Macaca mulatta HRAS – small monomeric GTPase

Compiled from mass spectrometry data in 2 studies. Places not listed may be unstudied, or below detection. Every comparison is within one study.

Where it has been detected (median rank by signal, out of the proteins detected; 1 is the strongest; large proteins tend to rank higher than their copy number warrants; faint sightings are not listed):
frontal pole — #440 of 6000 (1 study)
supramarginal gyrus — #540 of 6200 (1 study)
superior temporal gyrus — #590 of 6000 (1 study)
hypothalamus — #610 of 6100 (1 study)
dorsolateral prefrontal cortex — #290 of 1100 (1 study)
hippocampus — #930 of 5800 (1 study)
primary visual cortex — #440 of 1200 (1 study)
entorhinal cortex — #460 of 1300 (1 study)
skin of back — #1800 of 5300 (1 study)
kidney — #2000 of 5900 (1 study)
cecum — #2200 of 6500 (1 study)
thymus — #2600 of 6800 (1 study)
stomach — #2600 of 6600 (1 study)
pituitary gland — #3300 of 7200 (1 study)
facial skin — #2300 of 3400 (1 study)
aortic arch — #2800 of 4800 (1 study)
adrenal gland — #3400 of 7100 (1 study)
carotid artery — #2700 of 4500 (1 study)
ovary — #2700 of 4400 (1 study)
fallopian tube — #3500 of 6400 (1 study)
pancreas — #3600 of 5300 (1 study)